# NCKAP1L (Nck-associated protein 1-like), Homo sapiens [P55160]

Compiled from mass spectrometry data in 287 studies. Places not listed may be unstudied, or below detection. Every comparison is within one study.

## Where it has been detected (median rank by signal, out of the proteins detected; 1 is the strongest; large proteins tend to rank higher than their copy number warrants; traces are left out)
pancreatic cancer cells	rank 190 of 6300 (1 study)
NALM-6 cells	rank 440 of 8100 (1 study)
pleura	rank 390 of 5500 (1 study)
TEX cells	rank 450 of 6800 (1 study)
iPSC-derived microglia	rank 510 of 4800 (4 studies, 140 to 1200)
monocytes (Homo sapiens with Zika virus)	rank 410 of 2800 (1 study)
RS4;11 cells	rank 640 of 5800 (1 study)
blood platelets	rank 450 of 2600 (4 studies, 160 to 770)
medulla oblongata	rank 490 of 2900 (1 study)
intermediate monocytes	rank 590 of 4100 (1 study)
neutrophils	rank 530 of 3100 (4 studies, 300 to 1000)
OCI-Ly1 cells	rank 900 of 7900 (1 study)
monocyte-derived dendritic cells	rank 490 of 2100 (1 study)
blood neutrophils	rank 630 of 3500 (10 studies, middle half 470 to 860)
mature monocyte-derived dendritic cells (Homo sapiens with human herpesvirus 2)	rank 670 of 3800 (1 study)
ME-1 cells	rank 830 of 5800 (1 study)
T2 cells	rank 760 of 4700 (1 study)
circulating osteoprogenitor cells	rank 590 of 2900 (1 study)
platelets	rank 680 of 3500 (5 studies, 260 to 2100)
CD4+ CAR-T cells	rank 820 of 5100 (1 study)
JeKo-1 cells	rank 860 of 5500 (1 study)
MOLT-4 cells	rank 860 of 5600 (2 studies, 800 to 920)
monocyte-derived mature dendritic cells	rank 740 of 3900 (1 study)
synovial membrane	rank 990 of 7000 (1 study)
CD4+CCR6+ T cells	rank 840 of 5000 (1 study)
iPSC-derived macrophages	rank 800 of 4500 (4 studies, 290 to 1200)
naive T cells	rank 890 of 5400 (1 study)
mature monocyte-derived dendritic cells	rank 750 of 3800 (1 study)
memory T cells	rank 910 of 5500 (1 study)
monocyte-derived mature dendritic cells (Homo sapiens with Human alphaherpesvirus 2)	rank 780 of 3900 (1 study)
CD34+ hematopoietic stem/progenitor cells	rank 1100 of 7000 (1 study)
SKM-1 cells	rank 990 of 6000 (1 study)
sputum	rank 660 of 2600 (1 study)
chronic lymphocytic leukemia cells	rank 820 of 3800 (3 studies, 590 to 930)
microglia	rank 1100 of 7200 (1 study)
SD-1 cells	rank 1000 of 5700 (1 study)
bronchoalveolar lavage fluid	rank 940 of 4600 (1 study)
CD4+ T cells	rank 1000 of 5200 (4 studies, 960 to 2900)
KBM-7 cells	rank 1200 of 7500 (1 study)
PLB-985 cells	rank 1100 of 5900 (1 study)
Kasumi-1 cells	rank 1100 of 5000 (2 studies, 1000 to 1100)
occipital artery	rank 960 of 4200 (1 study)
lymphoblastoid cells	rank 900 of 3600 (2 studies, 520 to 1300)
EOL-1 cells	rank 1100 of 5900 (1 study)
U937 cells	rank 1200 of 5800 (5 studies, 600 to 2200)
peripheral blood mononuclear cells	rank 1200 of 5900 (5 studies, 420 to 1600)
monocyte-derived mature dendritic cells (Homo sapiens with Human alphaherpesvirus 1)	rank 960 of 3900 (1 study)
urine	rank 780 of 2500 (2 studies, 280 to 1300)
AML blasts	rank 1200 of 5800 (2 studies, 830 to 1500)
SIG-M5 cells	rank 1200 of 5800 (1 study)
ML-2 cells	rank 1200 of 5800 (1 study)
macrophages	rank 960 of 3600 (2 studies, 560 to 1400)
KG-1 cells	rank 1200 of 6000 (1 study)
melanoma	rank 1400 of 7300 (1 study)
THP-1 macrophages	rank 1100 of 4800 (8 studies, middle half 970 to 1300)
OCI-AML3 cells	rank 1200 of 5100 (2 studies, 1100 to 1300)
monocyte-derived macrophages	rank 1000 of 3900 (10 studies, middle half 650 to 1400)
OCI-AML5 cells	rank 1300 of 5900 (1 study)
low-density neutrophils	rank 950 of 3200 (1 study)
OCI-AML2 cells	rank 1300 of 6100 (1 study)
induced regulatory T cells	rank 1000 of 3500 (1 study)
thymus	rank 980 of 3100 (1 study)
CD8+ CAR-T cells	rank 1400 of 6400 (1 study)
THP-1 cells (Homo sapiens with Semliki Forest virus)	rank 1200 of 4900 (1 study)
U1 cells (Homo sapiens with Human immunodeficiency virus 1)	rank 1400 of 6400 (1 study)
MM6 cells	rank 1400 of 5900 (1 study)
pancreatic tumor	rank 1600 of 8200 (2 studies, 1400 to 1800)
activated CD4+ T cells	rank 1100 of 3400 (1 study)
mature monocyte-derived dendritic cells (Homo sapiens with human herpesvirus 1)	rank 1100 of 3800 (1 study)
MM.1S cells	rank 1400 of 5600 (8 studies, middle half 1300 to 1800)
CD8+ T cells	rank 950 of 2600 (1 study)
intervertebral disc (Homo sapiens with Mycobacterium tuberculosis)	rank 700 of 1400 (1 study)
SEM cells	rank 1700 of 8100 (1 study)
peripheral blood leukemia cells	rank 1400 of 5600 (3 studies, 1400 to 1600)
THP-1 macrophages (Homo sapiens with Vaccinia virus)	rank 1600 of 7200 (1 study)
CD3+ T cells	rank 1100 of 3100 (1 study)
sonicate fluid	rank 1000 of 2700 (1 study)
conventional CD4+ T cells	rank 1100 of 3000 (1 study)
thrombus	rank 680 of 1200 (1 study)
KG-1a cells	rank 1500 of 6000 (1 study)
Burkitt lymphoma tumor	rank 1400 of 4900 (1 study)
colorectal tumor	rank 2000 of 10000 (1 study)
Ramos cells	rank 1500 of 5500 (4 studies, 1100 to 1800)
umbilical cord blood	rank 940 of 2200 (1 study)
regulatory T cells	rank 1100 of 3100 (1 study)
peripheral blood AML blasts	rank 1500 of 5500 (1 study)
CD34+ bone marrow cells	rank 1300 of 4100 (1 study)
temporal artery	rank 1300 of 4200 (1 study)
HEL92.1.7 cells	rank 1600 of 5800 (1 study)
thoracic aorta	rank 1700 of 6800 (1 study)
Mono-Mac-6 cells	rank 1600 of 6000 (1 study)
Jurkat cells	rank 1600 of 5600 (15 studies, middle half 1300 to 1900)
HSB-2 cells	rank 1200 of 3300 (1 study)
peripheral blood leukocytes	rank 1400 of 4100 (1 study)
NB4 cells	rank 1500 of 4900 (2 studies, 1500 to 1600)
monocytes	rank 1200 of 3000 (3 studies, 510 to 2100)
blood	rank 1300 of 3400 (1 study)
subcutaneous adipose tissue	rank 1500 of 4800 (2 studies, 450 to 2600)
mobilized peripheral blood CD34+ cells	rank 2000 of 8300 (1 study)
THP-1 cells (Homo sapiens with Mycobacterium marinum)	rank 1200 of 3100 (1 study)
tonsil	rank 1600 of 5000 (1 study)
B-ALL cells	rank 960 of 1800 (1 study)
Ewing sarcoma cells	rank 1900 of 7300 (1 study)
B cells	rank 1200 of 2900 (3 studies, 850 to 1400)
T cells	rank 1400 of 3900 (6 studies, 580 to 1800)
skin-derived mast cells	rank 1500 of 4100 (1 study)
bone marrow plasma cells	rank 1800 of 5900 (1 study)
THP-1 cells	rank 1700 of 5000 (16 studies, middle half 1300 to 1900)
MEG-01 cells	rank 2100 of 7300 (2 studies, 1700 to 2500)
UT-7 cells	rank 1900 of 5900 (1 study)
SET-2 cells	rank 1900 of 5900 (1 study)
pancreatic stroma	rank 1800 of 5300 (1 study)
adipose tissue mast cells	rank 1400 of 3000 (1 study)
kidney	rank 1700 of 4600 (2 studies, 680 to 2800)
ALL-SIL cells	rank 1500 of 3300 (1 study)
MV4-11 cells	rank 2100 of 6300 (4 studies, 1200 to 2500)
RPMI-8226 cells	rank 2000 of 6200 (2 studies, 1800 to 2300)
HPB-ALL cells	rank 1500 of 3200 (1 study)
AML cells	rank 2000 of 5800 (4 studies, 870 to 3100)
adrenal gland	rank 2200 of 6900 (2 studies, 620 to 3800)
HL-60 cells	rank 2000 of 5500 (4 studies, 1300 to 2800)
colon	rank 1800 of 4600 (2 studies, 1200 to 2400)
T-ALL cells	rank 1900 of 4800 (2 studies, 1500 to 2200)
LOUCY cells	rank 1600 of 3600 (1 study)
CCRF-CEM cells	rank 1600 of 3600 (1 study)
MOLT-16 cells	rank 1600 of 3400 (1 study)
leukemic stem/progenitor cells	rank 2400 of 7800 (1 study)
PEER cells	rank 1600 of 3400 (1 study)
lung	rank 2600 of 8800 (3 studies, 1400 to 3100)
head and neck squamous cell carcinoma tumor	rank 2600 of 9200 (1 study)
skin mast cells	rank 1500 of 2900 (1 study)
bone marrow leukemic blasts	rank 1300 of 2200 (1 study)
MUTZ-3 cells	rank 1800 of 4200 (1 study)
pelvis bone marrow	rank 2100 of 5500 (1 study)
HMy2.C1R cells	rank 2500 of 7700 (1 study)
cultured cancer cells	rank 2600 of 8300 (1 study)
P12-ICHIKAWA cells	rank 1700 of 3300 (1 study)
MOLM-13 cells	rank 2000 of 4800 (4 studies, 1100 to 6400)
A673 cells	rank 2300 of 6300 (1 study)
lung tumor	rank 2400 of 6600 (3 studies, 1600 to 3200)
KARPAS-45 cells	rank 1700 of 3400 (1 study)
craniopharyngioma	rank 2200 of 5300 (1 study)
vertebra bone marrow	rank 2300 of 5400 (1 study)
C1R cells	rank 1500 of 2200 (1 study)
liver metastasis	rank 2600 of 7000 (1 study)
glioblastoma	rank 2900 of 8300 (2 studies, 2600 to 3100)
metastatic pancreatic ductal adenocarcinoma tumor	rank 2700 of 7000 (1 study)
tumor-associated macrophages	rank 2200 of 4700 (2 studies, 560 to 3900)
vertebra	rank 2500 of 5700 (1 study)
trophectoderm-like cells	rank 3100 of 8600 (1 study)
skull	rank 2200 of 4200 (2 studies, 1800 to 2500)
carotid atherosclerotic plaque	rank 2200 of 4400 (1 study)
pelvis	rank 2500 of 5400 (1 study)
liver	rank 2300 of 4600 (6 studies, 2100 to 2700)
thyroid gland	rank 2100 of 4000 (1 study)
3D bone model	rank 2000 of 3300 (1 study)
ovarian tumor	rank 3000 of 7300 (3 studies, 2900 to 3300)
white matter	rank 2500 of 5200 (2 studies, 2200 to 2800)
SUP-T1 cells	rank 2000 of 3100 (1 study)
RC-K8 cells	rank 3300 of 7800 (1 study)
nasal mucosa	rank 2400 of 4000 (1 study)
spleen	rank 2200 of 3200 (1 study)
breast	rank 3300 of 7300 (1 study)
skull bone marrow	rank 2600 of 4300 (1 study)
colon mucosa	rank 2700 of 4600 (2 studies, 2500 to 2900)
ileum	rank 2400 of 3500 (1 study)
brain	rank 2900 of 5100 (1 study)
tumor	rank 3300 of 6200 (1 study)
PL-21 cells	rank 3200 of 5700 (1 study)
exocrine pancreas parenchyma	rank 3300 of 5900 (1 study)
AMO-1 cells	rank 3100 of 5300 (1 study)
HEL cells	rank 3200 of 5500 (1 study)
skin	rank 3100 of 5000 (2 studies, 3000 to 3200)
OPM-2 cells	rank 4100 of 8100 (1 study)
transplanted colon organoids	rank 3700 of 6700 (1 study)
urinary bladder	rank 3100 of 4600 (1 study)
lymphoma cell lines	rank 4700 of 9100 (1 study)
K562 cells	rank 4900 of 7700 (5 studies, 390 to 5700)
prefrontal cortex	rank 5200 of 8500 (1 study)
mesenchymal stem cells	rank 4900 of 7500 (1 study)
SK-N-BE(2) cells	rank 5000 of 7600 (1 study)
NCI-H929 cells	rank 5600 of 8500 (1 study)
Merkel cell carcinoma xenograft tumor (Homo sapiens with Mus musculus)	rank 7400 of 11000 (1 study)

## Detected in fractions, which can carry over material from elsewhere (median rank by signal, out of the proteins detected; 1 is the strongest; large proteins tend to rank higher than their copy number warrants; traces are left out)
MOLM-14 cells, extracellular vesicles	rank 200 of 2800 (1 study)
plasma cells, cell surface	rank 220 of 3500 (1 study)
PLB-985 cells, extracellular vesicles (Homo sapiens with Aspergillus fumigatus)	rank 170 of 1500 (1 study)
PLB-985 cells, extracellular vesicles	rank 170 of 1500 (1 study)
primary NK cells, extracellular vesicles	rank 190 of 1700 (1 study)
SupT1 cells, virions (Homo sapiens with Human immunodeficiency virus 1)	rank 100 of 370 (1 study)
Jurkat cells, extracellular vesicles	rank 360 of 4100 (2 studies, 310 to 420)
CD4+ T cells, extracellular vesicles	rank 210 of 1000 (1 study)
KOPN-8 cells, cell surface	rank 370 of 2100 (1 study)
regulatory T cells, extracellular vesicles	rank 230 of 840 (1 study)
BEL-1 cells, cell surface	rank 460 of 2300 (1 study)
REH cells, cell surface	rank 480 of 2300 (1 study)
neutrophils, cytosol	rank 410 of 1500 (1 study)
SUP-B15 cells, cell surface	rank 530 of 2300 (1 study)
TOM-1 cells, cell surface	rank 550 of 2300 (1 study)
MOLM-13 cells, mitochondria	rank 530 of 2100 (1 study)
appendix, lysosome-enriched fraction	rank 540 of 2100 (1 study)
MDS-L cells, nucleus	rank 570 of 2400 (1 study)
SEM cells, cell surface	rank 600 of 2400 (1 study)
EBV B lymphoblastoid cells, cell surface	rank 700 of 2700 (1 study)
metastatic melanoma tissue, extracellular vesicles	rank 1100 of 6000 (1 study)
RS4;11 cells, cell surface	rank 760 of 2600 (1 study)
KBM-7 cells, chromatin	rank 850 of 3200 (1 study)
AMO-1 cells, cell surface	rank 880 of 3300 (1 study)
RPMI 8226 cells, cell surface	rank 950 of 3400 (1 study)

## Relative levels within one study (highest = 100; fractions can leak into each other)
haematopoietic and lymphoid cancer cell lines 100, autonomic ganglia cancer cell lines 15, bone cancer cell lines 13, biliary tract cancer cell lines 11, down to soft tissue cancer cell lines 6
Kupffer cells 100
KOPN-8 cells cell surface 100, REH cells cell surface 86, TOM-1 cells cell surface 70, BEL-1 cells cell surface 68, down to BV-173 cells cell surface 28
RS4;11 cells 100, ME-1 cells 77, SKM-1 cells 60, SD-1 cells 58, down to PL-21 cells 9
TALL-104 cells 100, COG-LL-394h cells 98, COG-LL-355h cells 95, 380 cells 90, down to KARPAS-45 cells 32
stromal vascular fraction 100, white adipose tissue 60, adipocytes 41
Jurkat cells 100, K562 cells 13
Jurkat cells 100, HepG2 cells 1, K562 cells 1, GAMG cells 1, down to HEK293 cells 1
NOMO-1 cells 100, MOLM-16 cells 77, K562 cells 25

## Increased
engineered cardiac microtissues from human embryonic stem cell-derived cardiomyocytes and fibroblasts | hESC-macrophage engraftment vs no macrophages, day 3 | quantified only in Macrophage day 3 (n=7)
colon mucosa from surgical resections of humans | inflamed Crohn's disease vs non-IBD control | 1.8-fold (n=8)
human K562 chronic myeloid leukemia cells and their imatinib-resistant derivative ImR | imatinib-resistant ImR vs parental K562, both drug-free | 1.5-fold (n=4)
formalin-fixed paraffin-embedded liver tissue from patients with hepatocellular carcinoma | lymphocyte-rich hepatocellular carcinoma vs adjacent normal tissue | 2-fold (n=13)
monocyte-derived myeloid cells from healthy human blood donors vs monocytes from healthy human blood donors | M1 macrophages vs monocytes | 1.8-fold (n=3)
monocyte-derived myeloid cells from healthy human blood donors vs monocytes from healthy human blood donors | M2 macrophages vs monocytes | 1.8-fold (n=3)
primary human monocyte-derived macrophages differentiated in vitro from blood CD14+ monocytes | M2c (M-CSF, then IL-10) vs M1 (GM-CSF, then LPS and IFN-γ) | 2.5-fold (n=4)
full-thickness skin biopsies from leg wounds of healthy older adults | 2 days after wounding vs 1 day after wounding | 2.8-fold (n=14)
full-thickness skin biopsies from leg wounds of healthy older adults | 7 days after wounding vs 1 day after wounding | 2.6-fold (n=14)
culture supernatant of human THP-1 cells | TNF plus cycloheximide (4 h) vs before treatment | 2-fold (n=4)
PMA-differentiated human THP-1 macrophages vs human THP-1 cells | PMA-differentiated M0 macrophages vs undifferentiated THP-1 monocytes | 2-fold (n=3)
human naive pluripotent stem cells differentiated in 2D culture toward trophectoderm | 2% DMSO vs N2B27 medium without DMSO | 1.7-fold

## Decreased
primary B cells isolated from human peripheral blood and cultured | EBV infection (2 days) vs uninfected | 1.4-fold (n=3)
primary B cells isolated from human peripheral blood and cultured | EBV infection (4 days) vs uninfected | 1.9-fold (n=3)
primary B cells isolated from human peripheral blood and cultured | EBV infection (7 days) vs uninfected | 1.8-fold (n=3)
primary B cells isolated from human peripheral blood and cultured | EBV infection (14 days) vs uninfected | 1.9-fold (n=3)
primary B cells isolated from human peripheral blood and cultured | EBV infection (28 days) vs uninfected | 2-fold (n=3)
chromatin fraction of human BLaER1 cells | 24 h after induction vs uninduced, both DMSO vehicle | 1.6-fold (n=3)
primary chronic lymphocytic leukemia B cells from peripheral blood of patients, cultured ex vivo | 12 h after BCR stimulation vs before stimulation | 1.8-fold (n=6)
primary chronic lymphocytic leukemia B cells from peripheral blood of patients, cultured ex vivo | 48 h after BCR stimulation vs before stimulation | 1.9-fold (n=6)
primary chronic lymphocytic leukemia B cells from peripheral blood of patients, cultured ex vivo | 96 h after BCR stimulation vs before stimulation | 1.6-fold (n=6)
colon tissue of patients with metastatic colorectal cancer | primary colorectal carcinoma vs normal adjacent mucosa | 2.6-fold (n=4)
colon tissue from colorectal cancer patients | colorectal cancer tumor vs adjacent normal tissue | 1.7-fold (n=45)
FACS-sorted erythroid cells from in vitro differentiation of human CD34+ hematopoietic stem and progenitor cells | polychromatophilic stage vs late basophilic stage | 3.3-fold (n=4)
laser-microdissected epithelial cells from human fallopian tube lesions and high-grade serous carcinoma | STIL vs FOXJ1-negative epithelium | 1.5-fold (n=8)
fresh-frozen tumour tissue from patients with liver or bile duct cancers | hepatocellular carcinoma vs intrahepatic cholangiocarcinoma on normal liver | 9.2-fold (n=6)
liver tissue of patients with metastatic colorectal cancer vs colon tissue of patients with metastatic colorectal cancer | liver metastasis vs normal adjacent colon mucosa | 2.6-fold (n=4)
human NCI-H929 multiple myeloma cells | KANSL2 overexpression vs empty-vector control | 1.4-fold (n=4)
in vitro stimulated primary human T cells | chronic vs acute stimulation at day 8 | 1.6-fold (n=3)
extracellular vesicles from human U266 multiple myeloma cells vs extracellular vesicles from human MM.1s multiple myeloma cells | U266 EVs vs MM.1s EVs | quantified only in MM.1s EVs (n=3)

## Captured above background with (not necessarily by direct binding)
immunoprecipitates from human chronic lymphocytic leukemia cells vs immunoprecipitates from human B-cell lysates | TCL1A antibody pull-down vs IgG isotype control | 9-fold (n=3)
RNA pull-downs from nuclear extract of human cultured cells | AMANZI G RNA pull-down vs sense control RNA pull-down | 2.5-fold (n=3)

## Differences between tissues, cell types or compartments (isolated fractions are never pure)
Homo sapiens | primary adipocytes vs stromal vascular fraction | 2.3-fold lower (n=7)
Homo sapiens CD4+ T cells | nucleus vs cytosol, resting cells | 3.1-fold lower (n=3)
Homo sapiens CD4+ T cells | membrane/organelle fraction vs cytosol, resting cells | 2.3-fold lower (n=3)
extracellular vesicles from conditioned medium of human Jurkat cells | 30,000 g pellet vs 10,000 g pellet | 2.2-fold higher (n=3)
extracellular vesicles from conditioned medium of human Jurkat cells | 100,000 g pellet vs 10,000 g pellet | 5.8-fold higher (n=3)
Homo sapiens | whole adipose tissue vs stromal vascular fraction | 1.7-fold lower (n=7)